Cleavage and polyadenylation specificity factor subunit 3 (Cpsf3) in Mus musculus

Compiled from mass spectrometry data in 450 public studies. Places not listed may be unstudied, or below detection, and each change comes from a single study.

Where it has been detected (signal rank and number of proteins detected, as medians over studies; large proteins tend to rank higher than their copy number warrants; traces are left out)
- B cells [no. 830 of 6000 (3 studies, 570 to 1200)]
- retinal progenitor cells [no. 740 of 4700 (1 study)]
- lung adenocarcinoma cells [no. 800 of 5500 (1 study)]
- spleen B cells [no. 860 of 5900 (2 studies, 800 to 920)]
- ML-1 cells [no. 940 of 7000 (1 study)]
- spermatocytes [no. 950 of 7000 (1 study)]
- activated B cells [no. 1100 of 7800 (2 studies, 970 to 1200)]
- MutuDC cells [no. 990 of 6400 (1 study)]
- Th2 cells [no. 1000 of 7200 (2 studies, 960 to 1100)]
- blood progenitor cells [no. 1100 of 8300 (1 study)]
- LLC cells [no. 940 of 5500 (1 study)]
- activated splenocytes [no. 900 of 5000 (1 study)]
- mIMCD-3 cells [no. 930 of 5100 (2 studies, 880 to 980)]
- MH22a cells [no. 1000 of 6300 (1 study)]
- activated CD4+ T cells [no. 920 of 4600 (2 studies, 870 to 970)]
- lymph node T cells [no. 1100 of 7000 (1 study)]
- head [no. 1000 of 5800 (1 study)]
- anterior presomitic mesoderm [no. 1200 of 7500 (1 study)]
- IMG microglial cells [no. 1300 of 7700 (2 studies, 790 to 1700)]
- ovary [no. 1200 of 6900 (2 studies, 220 to 2100)]
- somites [no. 1300 of 7500 (1 study)]
- Ba/F3 cells [no. 1000 of 4900 (3 studies, 1000 to 1300)]
- posterior presomitic mesoderm [no. 1300 of 7400 (1 study)]
- bone marrow pro/pre-B cells [no. 1000 of 4200 (1 study)]
- spermatogonia [no. 1200 of 5900 (2 studies, 1100 to 1300)]
- embryo head [no. 1400 of 7400 (1 study)]
- T-cell blasts [no. 1100 of 4100 (1 study)]
- kidney medullary cells [no. 1100 of 4200 (1 study)]
- orthotopic ovarian tumor [no. 520 of 930 (1 study)]
- spleen T cells [no. 990 of 3300 (1 study)]
- cytotoxic T cells [no. 1400 of 6600 (5 studies, 1200 to 1400)]
- Neuro-2a cells [no. 1500 of 6900 (3 studies, 1000 to 2200)]
- spinal cord neural stem cells [no. 1300 of 5400 (1 study)]
- forebrain excitatory neurons [no. 1200 of 4700 (1 study)]
- gastruloids [no. 1300 of 5000 (1 study)]
- naive CD8+ T cells [no. 1300 of 4700 (2 studies, 960 to 1600)]
- marginal zone B cells [no. 1300 of 4900 (1 study)]
- immortalized macrophages [no. 1300 of 4900 (1 study)]
- splenic marginal zone B cells [no. 1300 of 4900 (1 study)]
- neocortex [no. 1300 of 5100 (1 study)]
- pancreatic epithelial cells [no. 1400 of 5400 (1 study)]
- T cells [no. 1500 of 6100 (3 studies, 1200 to 1600)]
- CD4+ T cells [no. 1600 of 6600 (8 studies, middle half 1400 to 1800)]
- thymus [no. 1800 of 7800 (3 studies, 1500 to 1800)]
- MII oocytes [no. 1400 of 5200 (2 studies, 1400 to 1500)]
- lung fibroblasts [no. 1700 of 7100 (1 study)]
- Hoxb8 progenitor cells [no. 1400 of 4800 (1 study)]
- embryo [no. 1500 of 5400 (2 studies, 1200 to 1800)]
- inhibitory forebrain neurons [no. 1200 of 3800 (1 study)]
- spinal cord macrophages [no. 1800 of 8400 (1 study)]
- preCFU-E bone marrow progenitors [no. 1300 of 4400 (1 study)]
- BV-2 cells [no. 1600 of 6100 (4 studies, 1300 to 1900)]
- CD8+ T cells [no. 1700 of 6500 (15 studies, middle half 1200 to 1800)]
- preMegE bone marrow progenitors [no. 1400 of 4200 (1 study)]
- AML cells [no. 1600 of 5600 (1 study)]
- leukemia stem cells [no. 1600 of 6100 (2 studies, 1500 to 1800)]
- blastocyst [no. 1400 of 4300 (4 studies, 1000 to 1600)]
- neural progenitor cells [no. 1400 of 4600 (2 studies, 1200 to 1600)]
- embryonic stem cells [no. 1500 of 4900 (26 studies, middle half 1300 to 1800)]
- late 1-cell embryo [no. 1500 of 5200 (2 studies)]
- naive CD4+ T cells [no. 1300 of 3800 (3 studies, 1000 to 1400)]
- LM3 cells [no. 1700 of 5800 (1 study)]
- round spermatids [no. 1700 of 6100 (2 studies, 1200 to 2300)]
- small cell lung cancer cells [no. 1700 of 5700 (1 study)]
- astrocytes [no. 1800 of 6800 (2 studies, 1400 to 2300)]
- iKras PDAC cells [no. 1600 of 5100 (1 study)]
- glomeruli [no. 2200 of 9700 (1 study)]
- intestinal organoids [no. 1700 of 5300 (2 studies, 1600 to 1800)]
- bone marrow [no. 2000 of 7600 (2 studies, 1500 to 2500)]
- NSC-34 cells [no. 1900 of 6300 (1 study)]
- cancer-associated fibroblasts [no. 1700 of 5500 (1 study)]
- morula [no. 1500 of 4300 (2 studies, 1400 to 1700)]
- tenocytes [no. 1900 of 6200 (1 study)]
- pluripotent stem cells [no. 2000 of 7000 (1 study)]
- neuroblastoma tumor [no. 2200 of 8200 (2 studies, 2100 to 2200)]
- pancreatic cancer organoids [no. 1700 of 5100 (1 study)]
- N9 microglia [no. 1900 of 6300 (1 study)]
- preosteoclasts [no. 1800 of 5600 (1 study)]
- hematopoietic progenitor cells [no. 2000 of 6600 (1 study)]
- Pfa1 cells [no. 1600 of 4100 (1 study)]
- J774A.1 cells [no. 1900 of 5900 (1 study)]
- CGR8 cells [no. 1900 of 6000 (1 study)]
- neural stem cells [no. 1600 of 4000 (3 studies, 920 to 2000)]
- mini-oocytes [no. 1900 of 6000 (1 study)]
- lineage-negative bone marrow cells [no. 1600 of 4000 (1 study)]
- activated T cells [no. 1200 of 2300 (1 study)]
- hepatoma cells [no. 2300 of 8600 (1 study)]
- muscle satellite cells [no. 1300 of 2700 (1 study)]
- B16 cells [no. 1900 of 5600 (1 study)]
- fibroblasts [no. 2000 of 6400 (2 studies, 1800 to 2300)]
- full-grown oocytes [no. 1600 of 3800 (2 studies, 1500 to 1700)]
- late 2-cell embryo [no. 1900 of 5200 (2 studies)]
- splenic red pulp macrophages [no. 2100 of 6400 (1 study)]
- colon epithelial cells [no. 2000 of 5800 (4 studies, 1900 to 2600)]
- bone marrow monocytes [no. 1700 of 4100 (1 study)]
- BMA3.1A7 cells [no. 2000 of 5500 (1 study)]
- natural killer cells [no. 1800 of 4600 (2 studies, 1500 to 2200)]
- γδT17 cells [no. 2100 of 6100 (1 study)]
- microglia [no. 2100 of 6000 (9 studies, middle half 1600 to 2300)]
- forearm bone [no. 2200 of 6400 (1 study)]
- podocytes [no. 2000 of 5500 (2 studies, 1900 to 2200)]
- gastric epithelial cells [no. 1800 of 4400 (1 study)]
- immortalized bone marrow-derived macrophages [no. 2000 of 5100 (3 studies, 1500 to 2000)]
- Y1 cells [no. 1600 of 3400 (1 study)]
- brain endothelial cells [no. 2200 of 6400 (2 studies, 1900 to 2600)]
- hepatocytes [no. 2300 of 6600 (3 studies, 2100 to 2800)]
- oocytes [no. 1700 of 3600 (4 studies, 1300 to 2200)]
- large intestine [no. 2400 of 7300 (1 study)]
- testis [no. 2400 of 7200 (5 studies, 1700 to 2900)]
- MEF cells [no. 2000 of 5100 (1 study)]
- spleen [no. 2300 of 6600 (11 studies, middle half 1600 to 2400)]
- cortical neurons (Mus musculus with West Nile virus) [no. 2000 of 4800 (1 study)]
- primary neurons [no. 2800 of 9200 (1 study)]
- muscle stem cells [no. 2200 of 5900 (2 studies, 1600 to 2800)]
- bone marrow-derived macrophages [no. 2300 of 6200 (7 studies, 990 to 3300)]
- spinal cord stem cell cultures [no. 2100 of 4900 (1 study)]
- E0771 cells [no. 2300 of 6000 (1 study)]
- pre-B cells [no. 1600 of 3000 (2 studies, 1400 to 1800)]
- RAW264.7 cells [no. 2200 of 5300 (3 studies, 1800 to 2300)]
- bone marrow neutrophils [no. 1900 of 4100 (2 studies, 1600 to 2200)]
- pelvis [no. 2300 of 6100 (1 study)]
- lung tumor [no. 2100 of 5000 (2 studies, 1600 to 2600)]
- forebrain [no. 2600 of 7600 (1 study)]
- neural retina [no. 2400 of 6200 (2 studies, 2200 to 2500)]
- B16-F10 cells [no. 2600 of 7400 (1 study)]
- bone marrow inflammatory monocytes [no. 2500 of 6700 (1 study)]
- femur [no. 2400 of 6200 (1 study)]
- CLU177 cells [no. 2000 of 4100 (1 study)]
- gonadal adipose tissue [no. 2400 of 6400 (1 study)]
- cortical GFP-negative cells [no. 1900 of 3900 (2 studies, 1900 to 2000)]
- stomach [no. 2700 of 7700 (3 studies, 2400 to 3500)]
- olfactory bulb [no. 2100 of 4800 (2 studies, 390 to 3800)]
- peritoneal macrophages [no. 2500 of 6800 (1 study)]
- dorsal root ganglion [no. 2700 of 7900 (3 studies, 2400 to 4200)]
- NIH-3T3 cells [no. 2200 of 4900 (5 studies, 1700 to 2700)]
- colon [no. 2700 of 7500 (5 studies, 1800 to 3500)]
- retina [no. 2400 of 5900 (6 studies, 1700 to 2800)]
- liver endothelial cells [no. 2000 of 4100 (1 study)]
- intestinal epithelial cells [no. 2700 of 7300 (1 study)]
- hippocampal neurons [no. 2700 of 7300 (2 studies, 2200 to 3200)]
- ileum [no. 2500 of 6100 (1 study)]
- C2C12 myotubes [no. 2300 of 5400 (2 studies)]
- embryonic fibroblasts [no. 2400 of 5900 (22 studies, middle half 1900 to 2700)]
- liver sinusoidal endothelial cells [no. 2500 of 6500 (1 study)]
- lymph node fibroblastic reticular cells [no. 1700 of 2800 (1 study)]
- kidney glomerulus [no. 3000 of 8800 (1 study)]
- cortical astrocytes [no. 2600 of 6500 (1 study)]
- Hoxb8-derived neutrophils [no. 2000 of 3900 (1 study)]
- pancreatic cancer cells [no. 2700 of 7100 (1 study)]
- tail tendon [no. 1600 of 2300 (1 study)]
- GT1-7 cells [no. 2100 of 4200 (1 study)]
- Pfa1 embryonic fibroblasts [no. 1700 of 2800 (1 study)]
- embryonic cerebral cortex [no. 2600 of 6200 (2 studies, 2400 to 2700)]
- cortical thymic epithelial cells [no. 1800 of 2900 (1 study)]
- primary myoblasts [no. 2300 of 5000 (2 studies, 1600 to 3100)]
- calvaria [no. 2200 of 4600 (1 study)]
- C2C12 cells [no. 2600 of 6100 (2 studies, 2300 to 2900)]
- lung neutrophils [no. 2100 of 4000 (2 studies, 1800 to 2400)]
- peritoneal exudate cells [no. 2300 of 4700 (1 study)]
- alveolar macrophages [no. 2200 of 4000 (1 study)]
- osteoclasts [no. 2000 of 3400 (1 study)]
- cultured microglia [no. 2900 of 7000 (1 study)]
- Th17 cells [no. 2400 of 4600 (2 studies, 1300 to 3400)]
- Hoxb8-derived macrophages [no. 2500 of 5100 (2 studies, 2300 to 2700)]
- bEnd.3 cells [no. 2600 of 5300 (2 studies, 2400 to 2700)]
- MIN6 cells [no. 3200 of 8300 (1 study)]
- bone marrow-derived dendritic cells [no. 2000 of 3200 (1 study)]
- cortical neurons [no. 2700 of 5800 (6 studies, 1700 to 4600)]
- glomerular endothelial cells [no. 2200 of 4000 (1 study)]
- distal colon [no. 2800 of 6000 (1 study)]
- lens [no. 2000 of 3200 (1 study)]
- mammary tumor cells [no. 1900 of 2700 (1 study)]
- NCU10K cells [no. 2200 of 3600 (1 study)]
- peritoneal mast cells [no. 2500 of 4700 (1 study)]
- alveolar type 2 cells [no. 2200 of 3700 (1 study)]
- blood myeloid cells [no. 2800 of 6000 (1 study)]
- pericytes [no. 2600 of 5000 (1 study)]
- proximal colon [no. 2800 of 5900 (1 study)]
- glomerulus [no. 2900 of 6200 (4 studies, 2400 to 4200)]
- mesangial cells [no. 2200 of 3500 (1 study)]
- Hepa 1-6 cells [no. 3300 of 7800 (1 study)]
- AML12 cells [no. 2400 of 4100 (3 studies, 2200 to 2400)]
- blood basophils [no. 2300 of 3700 (1 study)]
- kidney [no. 2900 of 6000 (13 studies, middle half 2600 to 3200)]
- pancreatic islets [no. 3200 of 7200 (4 studies, 2000 to 3400)]
- pancreas [no. 3300 of 7400 (2 studies, 2600 to 4000)]
- colon epithelium (Mus musculus with Citrobacter rodentium) [no. 3100 of 6300 (1 study)]
- lung [no. 3100 of 6600 (11 studies, middle half 2500 to 3300)]
- small intestine [no. 3000 of 6000 (2 studies, 2200 to 3800)]
- hippocampal graft (Homo sapiens with Mus musculus) [no. 3400 of 7600 (1 study)]
- induced regulatory T cells [no. 2400 of 3800 (1 study)]
- cerebellum [no. 3100 of 6300 (6 studies, 2400 to 3900)]
- cortical cultures (Mus musculus with Human alphaherpesvirus 1) [no. 2500 of 4100 (1 study)]
- skin fibroblasts [no. 2900 of 5400 (1 study)]
- jejunum [no. 2900 of 5400 (3 studies, 2200 to 3400)]
- macrophages [no. 3000 of 5500 (2 studies, 2600 to 3400)]
- cortical cultures [no. 2600 of 4200 (1 study)]
- brain [no. 3600 of 7400 (13 studies, middle half 3400 to 4200)]
- liver [no. 3200 of 5900 (40 studies, middle half 2400 to 3600)]
- nucleus pulposus [no. 2700 of 4300 (1 study)]
- Paneth cells (Mus musculus with Salmonella enterica) [no. 2800 of 4600 (1 study)]
- fetal liver HSPCs [no. 2600 of 3800 (1 study)]
- heart left ventricle [no. 3100 of 5100 (1 study)]
- cardiac outflow tract [no. 3400 of 6200 (1 study)]
- cardiomyocytes [no. 3300 of 5800 (2 studies, 2800 to 3700)]
- quadriceps muscle [no. 2700 of 4000 (1 study)]
- Paneth cells [no. 2900 of 4600 (1 study)]
- skeletal muscle [no. 3500 of 6500 (3 studies, 2400 to 3900)]
- cerebral cortex [no. 3600 of 6800 (4 studies, 1900 to 4500)]
- midbrain [no. 3100 of 5100 (1 study)]
- colon (Mus musculus with Citrobacter rodentium) [no. 3000 of 4700 (1 study)]
- heart [no. 3100 of 4900 (6 studies, 3000 to 3800)]
- intestine [no. 3900 of 7600 (3 studies, 3000 to 5100)]
- mast cells [no. 3700 of 6600 (1 study)]
- subcutaneous adipose tissue [no. 3600 of 6200 (2 studies, 2500 to 4800)]
- subcutaneous white adipose tissue [no. 3600 of 6100 (3 studies, 2400 to 3900)]
- brown adipose tissue [no. 3600 of 5700 (4 studies, 2300 to 4700)]
- hippocampus [no. 3900 of 6600 (9 studies, middle half 3400 to 4100)]
- epididymal white adipose tissue [no. 4000 of 6700 (2 studies, 3800 to 4100)]
- calvarial osteoblasts [no. 3400 of 4800 (1 study)]
- thalamus [no. 4600 of 8800 (1 study)]
- striatum [no. 4200 of 7200 (4 studies, 3100 to 5000)]
- visceral adipose tissue [no. 4700 of 8700 (1 study)]
- kidney tubules [no. 3900 of 6100 (2 studies, 3700 to 4200)]
- thoracic aorta [no. 4700 of 7900 (1 study)]
- adipose tissue [no. 4300 of 6500 (1 study)]
- sciatic nerve [no. 4500 of 7000 (3 studies, 4300 to 4600)]
- spinal cord [no. 4500 of 6900 (1 study)]
- hypothalamus [no. 4700 of 6700 (2 studies, 4400 to 5000)]
- gonadal white adipocytes [no. 5200 of 7600 (1 study)]

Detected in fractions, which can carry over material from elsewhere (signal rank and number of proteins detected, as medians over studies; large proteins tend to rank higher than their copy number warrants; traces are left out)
- embryonic fibroblasts, culture medium [no. 64 of 820 (1 study)]
- retina photoreceptor segments, photoreceptor segments [no. 240 of 3000 (1 study)]
- retina outer nuclear layer, outer nuclear layer [no. 250 of 3200 (1 study)]
- liver, nucleus [no. 280 of 2800 (1 study)]
- brain, pericentric heterochromatin [no. 380 of 2800 (1 study)]
- pachytene/diplotene/diakinesis spermatocytes, chromatin [no. 330 of 2000 (1 study)]
- brain, nucleus [no. 400 of 3100 (1 study)]
- liver, pericentric heterochromatin [no. 340 of 2100 (1 study)]
- embryonic fibroblasts, chromatin gradient fraction 2 [no. 340 of 1900 (1 study)]
- pluripotent stem cells, chromatin [no. 610 of 5600 (1 study)]
- embryonic stem cells, nuclear extract [no. 470 of 3200 (2 studies, 400 to 540)]
- embryonic stem cells, chromatin [no. 510 of 3900 (4 studies, 480 to 580)]
- epiblast stem cells, chromatin [no. 580 of 4000 (1 study)]
- early differentiated embryonic stem cells, chromatin [no. 630 of 4200 (1 study)]
- C2C12 cells, nucleus [no. 800 of 5800 (1 study)]
- small intestinal epithelial cells, membranes [no. 1100 of 6400 (1 study)]
- J774 macrophages, light membranes [no. 790 of 3100 (1 study)]
- mesothelial cells, membranes [no. 1100 of 6000 (1 study)]
- embryonic stem cells, cytosol [no. 980 of 3300 (1 study)]
- mesothelial cells, cytosol [no. 1100 of 4200 (1 study)]
- bone marrow, cytoplasm [no. 1500 of 7300 (1 study)]
- small intestinal epithelial cells, cytosol [no. 1300 of 4900 (1 study)]
- stem cells, chromatin [no. 1200 of 4300 (1 study)]
- embryonic stem cells, nucleus [no. 1200 of 4200 (3 studies, 440 to 1200)]
- bone marrow, membranes [no. 2000 of 8500 (1 study)]

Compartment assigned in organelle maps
- nucleus, non-chromatin [E14TG2a cells]
- nucleus [liver]

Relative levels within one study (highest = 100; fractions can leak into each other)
- blastocyst 100, MII oocytes 69, late 1-cell embryo 57, morula 56, down to 4-cell embryo 38
- microglia 100, BV-2 cells 72, cultured microglia 30
- bone marrow 100, spleen 91, stomach 67, kidney 67, down to heart 42
- dorsal root ganglion 100, sciatic nerve 42, paw skin 36, dorsal spinal cord 34
- fractions of neural stem cells: nucleus 100, whole 44, cytosol 39

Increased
- blastocyst vs full-grown oocyte — blastocysts from C57BL/6J female x PWK/PhJ male mice, cultured in vitro from 8-cell embryos vs full-grown oocytes of C57BL/6J female mice — 1.7-fold (n=2)
- advanced NASH (fibrotic) vs normal — liver of mice — 1.6-fold (n=8)
- IFN-γ activation vs resting — phagosomes isolated from RAW264.7 mouse macrophages — quantified only in IFN-γ (n=3)

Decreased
- 4 weeks vs 1 week of age — brain of C57BL/6J mice — 1.5-fold (n=9)
- diet-induced obesity (high-fat diet) vs normal chow control — brown adipose tissue of adult male C57BL/6J mice — 1.8-fold (n=6)
- day 4 neutrophils vs day 0 progenitors, control cells — neutrophils differentiated from mouse Hoxb8 cells for 4 days vs mouse Hoxb8 cell-derived progenitors, before differentiation — 1.6-fold (n=3)
- differentiated enterocyte-like state (Wnt inhibition with IWP-2) vs crypt-like state (Wnt stimulation with CHIR99021) — mini-gut organoids grown from mouse Lgr5+ intestinal stem cells in Matrigel — 1.5-fold (n=3)
- differentiated (Wnt inhibition, IWP-2) vs crypt-like (Wnt stimulation, CHIR99021) — mini-gut organoids grown in Matrigel from mouse Lgr5+ intestinal stem cells — 1.5-fold (n=3)
- 4 weeks vs 1 week of age — kidney of C57BL/6J mice — 1.8-fold (n=10)
- IL-4 vs untreated — cultured primary mouse mast cells — 1.8-fold (n=4)
- IgE and IL-4 vs untreated — cultured primary mouse mast cells — 2.2-fold (n=4)
- IL-4 and IL-33 vs untreated — cultured primary mouse mast cells — 1.7-fold (n=4)

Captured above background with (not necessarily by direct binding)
- anti-RBM5 rabbit antibody pull-down vs no-antibody control, wild type — brain tissue of wild-type and R6/2 Huntington's disease model mice, co-immunoprecipitation — 9.6-fold (n=4)
- IRSp53-GFP pull-down vs GFP alone, both untreated — anti-GFP pull-downs from mouse CAD cells — quantified only in IRSp53 untreated (n=5)
- Biotin-pd7SK pull-down vs scrambled Biotin-scr control — streptavidin pull-downs with biotinylated RNA oligonucleotides from lysate of mouse NSC-34 cells — 5-fold (n=3)
- wild-type Cplx4 peptide pull-down vs SNARE-binding-deficient mutant Cplx4 peptide pull-down — Cplx4 peptide affinity purifications from detergent extracts of adult mouse retina — 2.4-fold (n=6, technical repeats)
- Anxa1-Cre APEX2 pull-down vs Cre-negative control, Lrrk2 G2019S vehicle — streptavidin pull-downs of APEX2-biotinylated proteins from the substantia nigra pars compacta of adult mice with Anxa1-Cre-targeted dopamine neurons — 6.9-fold (n=3)
- Flag-EZH1 pull-down vs untagged control — anti-FLAG pull-downs from testis nuclear extracts of adult mice — quantified only in EZH1-Flag (n=3)

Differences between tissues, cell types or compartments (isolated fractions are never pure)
- brain capillary fraction vs whole brain lysate — Mus musculus — 3.2-fold higher (n=4)
- isolated brain endothelial cells vs full brain tissue — Mus musculus — 3.3-fold higher (n=4)
- cerebellum vs frontal cortex — Mus musculus — 1.6-fold higher (n=8)
- dorsal spinal cord vs dorsal root ganglia — Mus musculus — 2.9-fold lower (n=6)
- villi vs crypts, both pair-fed — Mus musculus — 2.1-fold lower (n=7)
- kidney vs liver, ZT4 — Mus musculus nuclear extract — 2-fold lower (n=3)
- lung vs liver, ZT7 — Mus musculus nuclear extract — 2-fold lower (n=3)
- nucleus vs whole cell input — mouse neural stem cells — 2.3-fold higher (n=4)
- nucleus vs cytosol — mouse neural stem cells — 2.5-fold higher (n=4)
- TIS vs parental cell lysate — Mus musculus T-cell blasts — 2.9-fold lower (n=3)
- exosomes vs parental cell lysate — Mus musculus T-cell blasts — 24-fold lower (n=3)
- TIS vs parental cell lysate — Mus musculus T-cell blasts — 1.9-fold lower (n=3)
- exosomes vs parental cell lysate — Mus musculus T-cell blasts — 13-fold lower (n=3)
- thymus vs spleen — Mus musculus — 1.8-fold lower (n=3)

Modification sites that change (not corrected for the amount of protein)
- S659 phosphorylation (Q9QXK7): JAK2 V617F vs wild-type JAK2, both untreated — mouse Ba/F3 pro-B cells expressing JAK2 — quantified only in V617F untreated (n=4)
- S659 phosphorylation (Q9QXK7): MEK inhibitor vs DMSO — mouse Ba/F3 pro-B cells expressing JAK2 V617F — quantified only in MEK inhibitor (n=4)
- S659 phosphorylation (Q9QXK7): Ybx1 shRNA knockdown vs non-targeting shRNA — mouse Ba/F3 pro-B cells expressing JAK2 V617F — quantified only in Ybx1 knockdown (n=4)